**Lipids in infarct versus remote left ventricle of mouse heart 3 days after ischemia/reperfusion**

Mice had the left anterior descending coronary artery tied off and then reopened, which damages the downstream wall of the left ventricle. Three days later the hearts were flushed with saline, and the lower left ventricle was cut under a light microscope into the injured (infarct) zone and distant, uninjured (remote) myocardium. Lipids were measured by targeted LC-MS/MS, with amounts scaled to each sample's protein content.

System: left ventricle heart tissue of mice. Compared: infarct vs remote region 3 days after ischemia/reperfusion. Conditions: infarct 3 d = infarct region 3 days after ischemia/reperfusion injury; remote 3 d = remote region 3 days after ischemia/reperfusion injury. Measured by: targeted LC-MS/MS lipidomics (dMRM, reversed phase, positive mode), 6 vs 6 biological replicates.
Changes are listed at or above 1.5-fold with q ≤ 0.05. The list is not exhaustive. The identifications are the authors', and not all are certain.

Of 230 compounds compared, 40 were higher and 12 lower in “infarct 3 d” than in “remote 3 d”.

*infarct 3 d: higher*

| metabolite | fold change |
| --- | --- |
| CE 20:2 | 9.1× |
| CE 24:4 | 7.8× |
| CE 22:4 | 5.7× |
| CE 24:5 | 5× |
| CE 22:5 | 4.9× |
| CE 20:3 | 4.9× |
| HexCer 18:1;O2/16:0 | 4.1× |
| HexCer 18:1;O2/24:1 | 3.7× |
| HexCer 18:1;O2/24:0 | 3.7× |
| LPC O-18:1 | 3.4× |
| Hex2Cer 18:1;O2/24:1 | 3.4× |
| HexCer 18:1;O2/22:0 | 3.1× |
| CE 22:6 | 3× |
| Hex2Cer 18:1;O2/24:0 | 3× |
| CE 20:5 | 3× |
| CE 20:4 | 2.8× |
| PE 32:1 | 2.7× |
| PS 34:1 | 2.7× |
| SM 34:2 | 2.6× |
| PS 34:2 | 2.6× |
| LPC O-16:0 | 2.5× |
| GM3 18:1;O2/16:0 | 2.4× |
| PC 29:0 | 2.4× |
| SM 42:3 | 2.3× |
| LPC O-18:0 | 2.3× |
| PC 32:1 | 2.3× |
| LPC O-22:0 | 2.2× |
| PC 33:1 or PC O-34:1 | 2.1× |
| PC 30:0 | 2× |
| SM 34:0 | 2× |
| SM 42:2 | 2× |
| LPC 24:0 | 1.9× |
| Cer 18:1;O2/24:1 | 1.8× |
| LPC 14:0 | 1.8× |
| PC 33:0 | 1.8× |
| PC P-30:0 | 1.8× |
| SM 42:1 | 1.7× |
| LPC 20:2 | 1.7× |
| PE P-34:1 | 1.6× |
| PE P-36:1 | 1.6× |

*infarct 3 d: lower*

| molecule | fold change |
| --- | --- |
| TG 54:5 | 2.1× |
| Cer 18:1;O2/20:0 | 2× |
| TG 54:6 | 1.9× |
| DG 18:1_18:3 | 1.9× |
| DG 18:2_18:2 | 1.8× |
| DG 18:1_18:2 | 1.8× |
| DG 18:1_20:0 | 1.7× |
| TG 54:4 | 1.7× |
| PE 40:7 | 1.7× |
| PC 40:5 | 1.6× |
| Cer 18:2;O2/22:0 | 1.6× |
| PC 40:8 | 1.5× |

The infarct zone is richest in cholesteryl esters carrying long polyunsaturated chains (20:2, 22:4, 24:4 and others) and in hexosylceramides, lipids that build up in macrophages clearing dead tissue. Several triacylglycerols, the stored fuel of working cardiomyocytes, and diacylglycerols are lower. By this time the infarct is largely dead muscle infiltrated by immune cells, so much of the difference reflects a change in cell composition rather than altered metabolism within the same cells.